Title: SM with a 16:1 acyl chain

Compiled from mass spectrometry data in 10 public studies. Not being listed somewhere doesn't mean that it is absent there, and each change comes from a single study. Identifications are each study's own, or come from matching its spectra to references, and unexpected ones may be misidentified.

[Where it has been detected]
* liver (Mus musculus)	4 studies
* blood serum (Homo sapiens)	1 study
* epididymal adipose tissue (Mus musculus)	1 study
* cerebral cortex (Mus musculus)	1 study
* skeletal muscle (Mus musculus)	1 study
* spinal cord (Mus musculus)	1 study
* blood serum (Mus musculus)	1 study
* blood plasma (Rattus norvegicus)	1 study
* blood serum (Rattus norvegicus)	1 study

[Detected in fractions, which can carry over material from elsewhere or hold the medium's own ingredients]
* endometrial mesenchymal stem cells, culture medium (Homo sapiens)	1 study

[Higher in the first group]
* plasma of male Sprague-Dawley rats | isoproterenol-induced myocardial ischemia vs control | 1.7x (n=6)
* spinal cord of Plp1-iCKO-Myrf mice | Cre-positive (Myrf loss) vs Cre-negative, 18 weeks after tamoxifen | 1.5x (n=8)

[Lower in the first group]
* blood plasma of male Wistar rats | Roux-en-Y gastric bypass vs diet-induced obesity without surgery | 1.8x (n=4)